**TG 16:0_18:1_18:2;O2**

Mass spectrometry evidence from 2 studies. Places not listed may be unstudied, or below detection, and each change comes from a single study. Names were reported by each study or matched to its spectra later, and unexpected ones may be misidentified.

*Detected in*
liver (Mus musculus) — 1 study
blood plasma (Rattus norvegicus) — 1 study

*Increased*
after meal vs before meal, high-fat diet [blood plasma of rats fed a high-fat diet]: 3.3-fold (n=10)
high-fat diet vs low-fat control diet, after meal [blood plasma of rats fed a high-fat diet vs blood plasma of rats fed a low-fat control diet]: 3.4-fold (n=10)